TCA cycle intermediates, lactate and pyruvate in Mycobacterium tuberculosis-infected mouse bone marrow-derived macrophages

Bone marrow cells from female C57BL/6 mice were differentiated into macrophages with M-CSF, infected with Mycobacterium tuberculosis and kept for 24 hours in 0.2% DMSO as a vehicle control. A targeted, derivatized LC-MS/MS panel measured pyruvate, lactate and the main tricarboxylic acid cycle intermediates in ethanol extracts of the cells.

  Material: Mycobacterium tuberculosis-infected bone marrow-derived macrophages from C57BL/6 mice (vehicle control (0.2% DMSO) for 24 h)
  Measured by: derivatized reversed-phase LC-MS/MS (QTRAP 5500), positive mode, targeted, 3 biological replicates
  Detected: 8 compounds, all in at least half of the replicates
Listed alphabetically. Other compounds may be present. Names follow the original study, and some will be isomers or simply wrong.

  2-Oxoglutaric acid
  Citric acid
  Fumaric acid
  Lactic acid
  Malic acid
  Oxaloacetic acid
  Pyruvic acid
  Succinic acid

The panel covers only eight central carbon metabolites: the glycolytic end products pyruvate and lactate, plus six TCA cycle acids (citrate, 2-oxoglutarate, succinate, fumarate, malate and oxaloacetate). Oxaloacetate is chemically unstable, so its measured level depends strongly on how quickly samples are extracted and derivatized.